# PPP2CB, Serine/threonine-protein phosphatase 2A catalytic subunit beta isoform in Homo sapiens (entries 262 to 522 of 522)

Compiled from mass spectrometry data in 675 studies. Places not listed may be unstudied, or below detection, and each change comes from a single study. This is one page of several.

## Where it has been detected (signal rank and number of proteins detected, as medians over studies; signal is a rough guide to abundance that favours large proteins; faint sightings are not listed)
  skin fibroblasts	no. 1400 of 4300 (6 studies, 440 to 2300)
  synovial fibroblasts	no. 1000 of 2200 (3 studies, 220 to 1100)
  ovary	no. 1300 of 3600 (2 studies, 740 to 1900)
  keratinocytes	no. 1400 of 3800 (3 studies, 680 to 2000)
  carotid atherosclerotic plaque	no. 900 of 1600 (1 study)
  HT-1080 cells	no. 1900 of 6900 (2 studies, 790 to 2900)
  dermal microvascular endothelial cells	no. 1800 of 6500 (1 study)
  ovarian carcinoma	no. 1500 of 4400 (1 study)
  liver spheroids	no. 1800 of 5900 (1 study)
  myotubes	no. 1400 of 3700 (2 studies, 1200 to 1600)
  SK-N-BE(2) cells	no. 1900 of 6600 (2 studies, 920 to 2800)
  H1299 cells	no. 2000 of 7500 (2 studies, 460 to 3600)
  KYSE-270 cells	no. 2200 of 8300 (1 study)
  DLD-1 cells	no. 2300 of 9300 (2 studies, 580 to 4100)
  VM-Cub-1 cells	no. 1200 of 2400 (1 study)
  pancreatic tumor	no. 1800 of 5700 (2 studies, 770 to 2900)
  lung	no. 1400 of 3400 (3 studies, 570 to 2200)
  HFF-1 cells	no. 1700 of 4700 (4 studies, 770 to 2200)
  SU.86.86 cells	no. 2200 of 7900 (1 study)
  3D bone model	no. 1500 of 3300 (1 study)
  RT-112 cells	no. 1300 of 2600 (1 study)
  22Rv1 cells	no. 1900 of 5800 (4 studies, 430 to 3800)
  colon submucosa/wall	no. 1400 of 3000 (1 study)
  honeycomb cyst airway	no. 1500 of 3500 (1 study)
  OMM2.3 cells	no. 1500 of 3300 (1 study)
  pancreatic neuroendocrine neoplasm	no. 2200 of 7000 (1 study)
  exocrine pancreas parenchyma	no. 1300 of 2500 (1 study)
  OPM-2 cells	no. 2400 of 8100 (1 study)
  fibroblasts (Homo sapiens with human cytomegalovirus)	no. 2100 of 6600 (1 study)
  iPSC-derived neurons	no. 2200 of 6800 (4 studies, 320 to 2200)
  HFF cells infected with parasites (Toxoplasma gondii with Homo sapiens)	no. 1700 of 4000 (1 study)
  HFFF-TERT fibroblasts (Homo sapiens with Vaccinia virus)	no. 2200 of 6900 (2 studies, 2100 to 2400)
  HFFF-TERT fibroblasts	no. 2200 of 6900 (2 studies, 2200 to 2300)
  MDA-MB-468 cells	no. 2500 of 8800 (2 studies, 820 to 4200)
  hepatocytes	no. 1700 of 3800 (4 studies, 1300 to 2000)
  pancreatic stellate cells	no. 1400 of 2800 (2 studies, 700 to 2200)
  Calu-3 cells (Homo sapiens with Severe acute respiratory syndrome coronavirus 2)	no. 2400 of 7500 (2 studies, 2000 to 2800)
  SW1710 cells	no. 1400 of 2500 (1 study)
  451Lu cells	no. 1700 of 4000 (1 study)
  Kasumi-1 cells	no. 1800 of 4300 (2 studies, 810 to 2900)
  iPSC-derived cardioids	no. 1900 of 4600 (1 study)
  H460 cells	no. 2300 of 6500 (1 study)
  A-498 cells	no. 2400 of 7400 (1 study)
  HFFF2 cells (Homo sapiens with Human betaherpesvirus 5)	no. 2300 of 6800 (1 study)
  proximal tubular epithelial cells	no. 2300 of 6400 (1 study)
  small airway	no. 1500 of 2600 (1 study)
  HT-29 cells	no. 2600 of 8300 (4 studies, 650 to 5700)
  HCT-15 cells	no. 2200 of 5900 (2 studies, 360 to 4100)
  LM2 cells	no. 2400 of 7100 (1 study)
  hCMEC/D3 cells	no. 2100 of 5500 (2 studies, 790 to 3500)
  lung adenocarcinoma cells	no. 2500 of 7100 (2 studies, 1100 to 3800)
  PSN1 cells	no. 2800 of 8900 (1 study)
  dermal fibroblasts	no. 2200 of 5800 (7 studies, 730 to 3400)
  Jurkat cells	no. 2300 of 6200 (9 studies, middle half 1100 to 2700)
  HFFF2 cells	no. 2400 of 6700 (1 study)
  epithelium overlying fibroblastic foci	no. 1500 of 2500 (1 study)
  HaCaT cells	no. 2300 of 5800 (5 studies, 510 to 6000)
  fibroblastic foci	no. 1600 of 2700 (1 study)
  A673 cells	no. 2300 of 5900 (2 studies, 890 to 3800)
  HaCaT cells (Homo sapiens with Human alphaherpesvirus 1)	no. 2300 of 5800 (1 study)
  valve interstitial cells	no. 2600 of 7600 (1 study)
  BEAS-2B cells	no. 1600 of 2600 (1 study)
  U-87 MG cells	no. 2700 of 7900 (2 studies, 440 to 5000)
  medulloblastoma	no. 2700 of 7700 (2 studies, 330 to 5000)
  HFFF-TERT fibroblasts (Homo sapiens with Human betaherpesvirus 5)	no. 2600 of 7000 (2 studies, 2500 to 2700)
  tear fluid	no. 1700 of 3100 (4 studies, 530 to 2000)
  LUHMES cells	no. 2200 of 4700 (2 studies, 380 to 3900)
  NCI-H929 cells	no. 2900 of 8500 (1 study)
  BE(2)-C cells	no. 1900 of 3500 (1 study)
  cortical neurons	no. 1500 of 2200 (1 study)
  SGBS preadipocytes	no. 1600 of 2600 (1 study)
  kidney organoids	no. 2100 of 4200 (1 study)
  RKO cells	no. 2500 of 5900 (3 studies, 420 to 4400)
  HLE-B3 cells	no. 2200 of 4600 (1 study)
  neural progenitor cells	no. 2900 of 7500 (2 studies, 2800 to 2900)
  tumor	no. 2600 of 6200 (1 study)
  nasal epithelium ALI culture	no. 2200 of 4300 (1 study)
  LX-2 cells	no. 2900 of 7300 (2 studies, 1600 to 4200)
  RD cells	no. 3000 of 7700 (2 studies, 940 to 5000)
  SW480 cells	no. 3100 of 8500 (2 studies, 570 to 5700)
  nasal epithelium ALI culture (Homo sapiens with Severe acute respiratory syndrome coronavirus 2)	no. 2200 of 4300 (1 study)
  nasal mucosa	no. 2200 of 4000 (1 study)
  neutrophils	no. 1800 of 2900 (1 study)
  HK-2 cells (Homo sapiens with Severe acute respiratory syndrome coronavirus 2)	no. 2300 of 4300 (1 study)
  AC16 cells (Homo sapiens with Severe acute respiratory syndrome coronavirus 2)	no. 2300 of 4400 (1 study)
  platelets	no. 2100 of 3500 (3 studies, 560 to 2400)
  premotor cortex	no. 2100 of 3700 (1 study)
  fibroblasts (Homo sapiens with Human betaherpesvirus 5)	no. 2900 of 6900 (1 study)
  THP-1 macrophages (Homo sapiens with Vaccinia virus)	no. 3000 of 7200 (1 study)
  HUVEC	no. 2900 of 6500 (3 studies, 640 to 4700)
  bronchial epithelial cells	no. 2200 of 3700 (1 study)
  pancreatic duct-like organoids	no. 2300 of 3900 (1 study)
  JJN-3 cells	no. 3400 of 8400 (1 study)
  cartilage chondrocytes	no. 2100 of 3100 (1 study)
  patient-derived glioblastoma cells	no. 2400 of 4100 (1 study)
  anterior lens capsule	no. 2800 of 5500 (1 study)
  astrocytes	no. 2600 of 4800 (2 studies, 1700 to 3600)
  urinary bladder	no. 2600 of 4600 (1 study)
  interventricular septum	no. 2900 of 5400 (1 study)
  NCI-H2030 cells	no. 2900 of 5600 (2 studies, 2600 to 3300)
  HEK293 Flp-In cells	no. 3600 of 8400 (1 study)
  WM239A cells	no. 3400 of 7200 (1 study)
  HAP1 cells	no. 3400 of 7000 (5 studies, 400 to 4300)
  LPS141 cells	no. 3300 of 6600 (1 study)
  A549 cells (Homo sapiens with Influenza A virus)	no. 3800 of 8600 (3 studies, 1200 to 5300)
  A549-ACE2 cells	no. 3100 of 5700 (1 study)
  cerebral cortex	no. 3200 of 6200 (2 studies, 3100 to 3400)
  H9 embryonic stem cells	no. 2800 of 4600 (1 study)
  aortic endothelial cells	no. 2600 of 3700 (1 study)
  A549-ACE2 cells (Homo sapiens with Severe acute respiratory syndrome coronavirus 2)	no. 3200 of 5700 (1 study)
  HEL cells	no. 3200 of 5500 (1 study)
  pluripotent stem cells	no. 3200 of 5600 (1 study)
  LP-1 cells	no. 3900 of 8100 (1 study)
  SK-MEL-28 cells	no. 4500 of 11000 (1 study)
  Flp-In 293 cells	no. 3800 of 7700 (1 study)
  A549-ACE2 cells (Homo sapiens with Severe acute respiratory syndrome-related coronavirus)	no. 3300 of 5700 (1 study)
  1321N1 cells	no. 4600 of 11000 (1 study)
  KM12 cells	no. 2900 of 4300 (1 study)
  placenta barrier model	no. 3700 of 7000 (1 study)
  A549 cells (Homo sapiens with Severe acute respiratory syndrome coronavirus 2)	no. 3500 of 6000 (2 studies, 2200 to 4800)
  SK-MEL-2 cells	no. 3600 of 6600 (1 study)
  embryoid bodies	no. 3900 of 7200 (1 study)
  MV4-11 cells	no. 4200 of 8400 (2 studies, 3600 to 4800)
  trophectoderm-like cells	no. 4300 of 8600 (1 study)
  ovarian tumor	no. 4000 of 7300 (3 studies, 1000 to 4800)
  AML cells	no. 3600 of 6000 (1 study)
  MD55A3 cells	no. 4100 of 7700 (1 study)
  BLM cells	no. 4100 of 7700 (1 study)
  retinal pigment epithelium	no. 4000 of 7100 (1 study)
  UT-7 cells	no. 3700 of 5900 (1 study)
  pericytes	no. 3900 of 6500 (1 study)
  LGG275 astrocytoma cells	no. 3500 of 5300 (1 study)
  mesangial cells	no. 4000 of 6800 (1 study)
  foreskin fibroblasts	no. 4100 of 7200 (1 study)
  LS180 cells	no. 5200 of 11000 (1 study)
  CD8+ CAR-T cells	no. 4000 of 6400 (1 study)
  iPSC-derived cardiac cells	no. 4200 of 6800 (1 study)
  cancer-associated fibroblasts	no. 4100 of 6400 (1 study)
  A549-hACE2 cells	no. 4200 of 6700 (1 study)
  A549-hACE2 cells (Homo sapiens with Severe acute respiratory syndrome coronavirus 2)	no. 4200 of 6700 (1 study)
  iPSC-derived neural cells	no. 4700 of 8300 (1 study)
  astrocytes (Homo sapiens with Severe acute respiratory syndrome coronavirus 2)	no. 3900 of 5600 (1 study)
  prefrontal cortex	no. 4800 of 8500 (1 study)
  pericytes (Homo sapiens with Human immunodeficiency virus 1 with Severe acute respiratory syndrome coronavirus 2)	no. 4200 of 6500 (1 study)
  OV81.2 cells	no. 4500 of 7200 (1 study)
  RC-K8 cells	no. 4700 of 7800 (1 study)
  pericytes (Homo sapiens with Severe acute respiratory syndrome coronavirus 2)	no. 4300 of 6500 (1 study)
  colon organoids	no. 4500 of 6800 (1 study)
  synovial membrane	no. 4500 of 7000 (1 study)
  cancer cell lines	no. 4700 of 7300 (1 study)
  GP2d cells	no. 4500 of 6700 (1 study)
  1BR3-hTERT cells	no. 4700 of 7400 (1 study)
  U1 cells (Homo sapiens with Human immunodeficiency virus 1)	no. 4500 of 6400 (1 study)
  SNU-C5 cells	no. 5200 of 8000 (1 study)
  SNU-C5 cells (Homo sapiens with Escherichia coli)	no. 5600 of 9100 (1 study)
  NCI-H1568 cells	no. 5000 of 7200 (1 study)
  HMy2.C1R cells	no. 5200 of 7700 (1 study)
  gastric cancer cell lines	no. 5200 of 7500 (1 study)
  Merkel cell carcinoma xenograft tumor (Homo sapiens with Mus musculus)	no. 7000 of 11000 (1 study)

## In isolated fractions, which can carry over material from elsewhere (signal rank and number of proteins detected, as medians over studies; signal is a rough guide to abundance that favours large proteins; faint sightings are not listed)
  brain white matter, myelin	no. 180 of 4600 (1 study)
  breast adipose tissue, extracellular vesicles	no. 190 of 2300 (1 study)
  fetal cortex cerebroids, insoluble extracellular matrix fraction	no. 280 of 2500 (1 study)
  fetal cortex cerebroids, cellular CHAPS-soluble fraction	no. 300 of 2700 (1 study)
  MT-2 cells, extracellular vesicles (Homo sapiens with human T-lymphotropic virus 1)	no. 140 of 570 (1 study)
  iPSC-derived cortical neurons, insoluble fraction	no. 340 of 3200 (1 study)
  primary NK cells, extracellular vesicles	no. 270 of 1700 (1 study)
  cerebral cortex, insoluble fraction	no. 240 of 1200 (1 study)
  naive pluripotent stem cells, chromatin	no. 630 of 5600 (1 study)
  fibroblasts, cytosol (Homo sapiens with Murine respirovirus)	no. 650 of 5900 (1 study)
  fibroblasts, cytosol	no. 660 of 6100 (1 study)
  HCT116 cells, nucleus	no. 620 of 4700 (1 study)
  LS1034 cells, culture medium	no. 710 of 5700 (1 study)
  breast fibroblasts, extracellular vesicles	no. 410 of 1900 (1 study)
  cerebral cortex, microvessels	no. 740 of 6100 (1 study)
  brain microvascular endothelial cells, extracellular vesicles	no. 390 of 1500 (1 study)
  MIA PaCa-2 cells, culture medium	no. 530 of 2600 (2 studies, 520 to 550)
  Jurkat cells, extracellular vesicles	no. 430 of 1600 (1 study)
  fetal cortex cerebroids, soluble ECM fraction	no. 580 of 2800 (1 study)
  MDA-MB-231 cells, extracellular vesicles	no. 500 of 2000 (3 studies, 300 to 520)
  HUVEC, culture medium	no. 620 of 3100 (1 study)
  MCF10A cells, extracellular vesicles	no. 510 of 2100 (1 study)
  iPSC-derived astrocytes, extracellular vesicles	no. 590 of 2700 (1 study)
  bronchoalveolar lavage fluid, depleted of abundant proteins	no. 470 of 1700 (1 study)
  urine, extracellular vesicles	no. 490 of 1700 (1 study)
  white matter, extracellular vesicles	no. 720 of 3500 (1 study)
  lung, soluble fraction	no. 580 of 2300 (1 study)
  HEK293 cells, soluble fraction	no. 800 of 4300 (1 study)
  bronchial epithelial cells, mucus	no. 800 of 4000 (1 study)
  nasal epithelial cells, mucus	no. 800 of 4000 (1 study)
  HEK293T cells, extracellular vesicles	no. 860 of 4200 (1 study)
  PANC-1 cells, culture medium	no. 740 of 2800 (1 study)
  Expi293F cells, extracellular vesicles	no. 800 of 2900 (1 study)
  HEK293T cells, REEP5-positive ER membrane vesicles	no. 920 of 3700 (1 study)
  HEK293 cells, mitochondria	no. 1300 of 7000 (2 studies, 1100 to 1600)
  HEK293T cells, microsomes	no. 1400 of 6400 (1 study)

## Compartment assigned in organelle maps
  cytosol	U2OS cells, NCI-H2009 cells, Flp-In 293 cells, HEK293 cells, iPSC-CMs, A549 cells

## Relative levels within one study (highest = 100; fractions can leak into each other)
  bone cancer cell lines 100, prostate cancer cell lines 90, kidney cancer cell lines 84, autonomic ganglia cancer cell lines 80, down to upper aerodigestive tract cancer cell lines 48
  BT-549 cells 100, HCC1187 cells 80, HCC1569 cells 69, HCC1937 cells 62, down to HCC70 cells 44
  HCC1419 cells 100, CAL-51 cells 75, HCC1143 cells 70, BT-20 cells 66, down to MCF7 cells 47
  liver sinusoidal endothelial cells 100, hepatic stellate cells 88, Kupffer cells 28, hepatocytes 24
  ALL-SIL cells 100, Kasumi-10 cells 87, MOLT-14 cells 86, DND-41 cells 82, down to COG-LL-356h cells 28
  COR-L24 cells 100, TT cells 68, SU.86.86 cells 47, KYSE-270 cells 43
  SW1990 cells 100, AsPC-1 cells 44, MIA PaCa-2 cells 29, HPAC cells 27, down to PANC-1 cells 13
  pancreatic stellate cells 100

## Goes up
  IFNα (500 U/ml, 16 h) vs no IFNα, in V5-EGFP expressing cells — human A549 cells expressing doxycycline-induced V5-tagged proteins — quantified only in EGFP IFN (n=3)
  PRDX6 knockdown vs control siRNA — human A549 lung carcinoma cells — 1.9× (n=3)
  BT-549 triple-negative breast cancer cells vs non-tumorigenic MCF-10A cells — human BT-549 breast cancer cells vs human MCF-10A breast epithelial cells — 1.6× (n=9)
  SARS-CoV-2 infection (24 h) vs mock — human Calu-3 cells — 1.5× (n=3)
  cortical organoids (IDMA medium) vs undifferentiated iPSCs — 10-week cortical organoids differentiated from human induced pluripotent stem cells vs human induced pluripotent stem cells (UCLiOO017-A-1 line) — 1.9× (n=3)
  cortical organoids (BrainPhys medium) vs undifferentiated iPSCs — 10-week cortical organoids differentiated from human induced pluripotent stem cells vs human induced pluripotent stem cells (UCLiOO017-A-1 line) — 2.7× (n=3)
  120 days of differentiation vs undifferentiated stem cells — human neocortex-derived neuroepithelial stem cell cultures — 2.4× (n=2)
  embryoid bodies vs iPSCs — embryoid bodies differentiated from human hi12 iPSCs vs human hi12 induced pluripotent stem cells — 1.5× (n=3)
  embryoid body differentiation vs undifferentiated stem cells — embryoid bodies differentiated from human HS980 embryonic stem cells vs human HS980 embryonic stem cells — 1.3× (n=3)
  5 µM FRB44 vs untreated — patient-derived GNS166 glioma stem cells cultured as adherent neural stem cell cultures — 1.5× (n=4)
  5 µM FRB56 vs untreated — patient-derived GNS166 glioma stem cells cultured as adherent neural stem cell cultures — 1.5× (n=4)
  MG132 vs DMSO in cysteine-free medium — human HEK293T cells — 2.3× (n=4)
  LYSET knockout vs wild type — lysosomes purified from human HEK293T cells — 2.3× (n=3)
  Inflachromene (5 days) vs untreated — proliferative early-passage human IMR90 lung fibroblasts — 1.6× (n=3)
  hydrogen peroxide (2 h, lysed 24 h later) vs untreated — proliferative early-passage human IMR90 lung fibroblasts — 1.5× (n=3)
  day 1 vs day 0 of neuronal differentiation — H9 human embryonic stem cells differentiating into induced neurons by NGN2 induction — 1.3× (n=2)
  day 2 vs day 0 of neuronal differentiation — H9 human embryonic stem cells differentiating into induced neurons by NGN2 induction — 1.3× (n=2)
  day 10 vs day 0 of neuronal differentiation — H9 human embryonic stem cells differentiating into induced neurons by NGN2 induction — 1.4× (n=2)
  day 12 vs day 0 of neuronal differentiation — H9 human embryonic stem cells differentiating into induced neurons by NGN2 induction — 1.5× (n=2)
  day 10 of neuronal differentiation vs undifferentiated iPSCs — human KOLF2.1J iPSCs differentiated into neurons in culture — 1.9× (n=5)
  day 14 of neuronal differentiation vs undifferentiated iPSCs — human KOLF2.1J iPSCs differentiated into neurons in culture — 2.3× (n=5)
  day 21 of neuronal differentiation vs undifferentiated iPSCs — human KOLF2.1J iPSCs differentiated into neurons in culture — 2.1× (n=5)
  day 28 of neuronal differentiation vs undifferentiated iPSCs — human KOLF2.1J iPSCs differentiated into neurons in culture — 2× (n=5)
  ATP6V1E1 knockdown vs non-targeting control — lysosomes isolated by Lyso-IP from human K562 CRISPRi cells (total lysosomal extract) — 1.5× (n=3)
  severe alcohol-related hepatitis vs healthy liver — RIPA-soluble protein fraction of human liver tissue — 1.7× (n=11)
  severe alcohol-related hepatitis vs alcohol-related cirrhosis — RIPA-soluble protein fraction of human liver tissue — 1.9× (n=12)
  day 15 of differentiation vs day 0, wild type — human LUHMES cells differentiated towards neurons in culture — 2.9× (n=3)
  long-term estrogen-deprived (LTED) cells in their own estrogen-free medium vs parental cells in normal medium — human MCF7 breast cancer cells — 1.6× (n=3)
  palbociclib (7 days) vs DMSO, serum-free medium for the last 24 h — human MDA-MB-231 breast cancer cells — 1.4× (n=3)
  palbociclib (7 days) vs DMSO — serum-free culture medium of human MDA-MB-231 breast cancer cells — 1.5× (n=3)
  Semliki Forest virus infection vs mock — human THP-1 cells — 2.7× (n=4)
  prostratin vs untreated — human U1 promonocytic cells latently infected with HIV-1 — 1.3× (n=3)

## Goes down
  adipogenic differentiation (14 days) vs undifferentiated — human bone marrow-derived mesenchymal stromal cells expanded in culture — quantified only in MSC (n=5)
  day 7 of differentiation vs day 0 iPSCs — human Ff-I01 iPSCs differentiated into hepatocyte-like cells in 2D culture — 1.8× (n=3)
  day 11 of differentiation vs day 0 iPSCs — human Ff-I01 iPSCs differentiated into hepatocyte-like cells in 2D culture — 2.3× (n=3)
  day 13 of differentiation vs day 0 iPSCs — human Ff-I01 iPSCs differentiated into hepatocyte-like cells in 2D culture — 2.9× (n=3)
  day 17 of differentiation vs day 0 iPSCs — human Ff-I01 iPSCs differentiated into hepatocyte-like cells in 2D culture — 4.9× (n=2)
  day 21 of differentiation vs day 0 iPSCs — human Ff-I01 iPSCs differentiated into hepatocyte-like cells in 2D culture — 2.3× (n=3)
  ZNF217 knockout vs wild type — human RC-K8 lymphoma cell clones — 1.9× (n=4)
  TBXT-inhibiting DARPin D4 vs control DARPin E3_5, both with non-targeting sgRNA — human UM-Chor1 chordoma cells expressing Cas9 — 1.7× (n=3)
  TBXT-inhibiting DARPin D4 vs control DARPin E3_5, both with IGFBP3 knockout — human UM-Chor1 chordoma cells expressing Cas9 — 1.6× (n=3)

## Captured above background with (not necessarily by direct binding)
  nanoparticle set A enrichment vs no nanoparticles — human cerebrospinal fluid peptides in the flow-through of mixed-mode anion exchange glycopeptide enrichment — 13× (n=2)
  nanoparticle set B enrichment vs no nanoparticles — human cerebrospinal fluid peptides in the flow-through of mixed-mode anion exchange glycopeptide enrichment — 14× (n=2)
  alkyne probe ABP816 pull-down vs DMSO — streptavidin pull-downs of probe-labelled HEK293 cell lysate — quantified only in Probe ABP816 (n=3)
  alkyne probe ABP865 pull-down vs DMSO — streptavidin pull-downs of probe-labelled HEK293 cell lysate — quantified only in Probe ABP865 (n=3)
  K57A-Rlig1 pull-down vs bead control, menadione-treated cells — pull-downs with recombinant K57A-Rlig1 from lysates of human HEK293 Rlig1-knockout cells vs pull-downs with beads alone from lysates of human HEK293 Rlig1-knockout cells — 4× (n=3)
  PRICKLE2 miniTurboID vs miniTurboID alone — streptavidin pull-downs of biotinylated proteins from human HEK293 T-REx cells expressing miniTurboID-V5 — 3.8× (n=5)
  PRICKLE3 miniTurboID vs miniTurboID alone — streptavidin pull-downs of biotinylated proteins from human HEK293 T-REx cells expressing miniTurboID-V5 — 3.7× (n=5)
  FLAG-BAD pull-down vs empty vector pull-down — anti-FLAG pull-downs from human HKE3 colon cancer cells — 2.6× (n=6)
  673A-Ald probe pull-down vs DMSO no-probe control — streptavidin pull-downs from human cells with doxycycline-induced NRAS Q61R expression after 14 days of senescence induction — 3× (n=4)

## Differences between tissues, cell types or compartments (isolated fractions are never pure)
  immortalized HCMEC/D3 cells vs primary HBMVEC — Homo sapiens — 2× lower (n=3)
  hepatic stellate cells vs hepatocytes — Homo sapiens — 3.2× higher (n=3)
  liver sinusoidal endothelial cells vs hepatocytes — Homo sapiens — 3.7× higher (n=3)
  MoVes vs small EVs — extracellular vesicles from human MDA-MB-231 breast cancer cells — 1.8× lower (n=3)
  nucleus vs cytosol — human neural stem cells — 1.7× lower (n=4)
  ductal organoids vs exocrine tissue — Homo sapiens — 3.5× lower (n=2)
  extracellular vesicles vs whole cell lysate — Homo sapiens trophectoderm stem cells — 1.8× higher (n=6)